== Mus musculus Drc1 (Dynein regulatory complex protein 1) ==

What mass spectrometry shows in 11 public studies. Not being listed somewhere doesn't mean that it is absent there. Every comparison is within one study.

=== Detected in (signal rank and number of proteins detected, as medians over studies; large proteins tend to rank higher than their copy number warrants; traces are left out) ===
  round spermatids; rank 980 of 6100 (2 studies, 870 to 1100)
  testis; rank 1800 of 5200 (5 studies, 440 to 2500)
  sperm; rank 1800 of 4600 (2 studies, 1500 to 2000)
  NIH-3T3 cells; rank 2900 of 5700 (1 study)

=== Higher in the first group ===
  sorted male germ cells from mouse testis; round spermatids vs late diplotene spermatocytes: 1.6× (n=3)
  sorted male germ cells from mouse testis; early diplotene vs late pachytene spermatocytes: 1.9× (n=3)

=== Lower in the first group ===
  testes of adult mice; Mov10l1 conditional knockout vs littermate control: 1.6× (n=5)
  testis of six-week-old male C57 mice; NHWD870 (4 mg/kg, 3 weeks) vs untreated: 1.8× (n=3)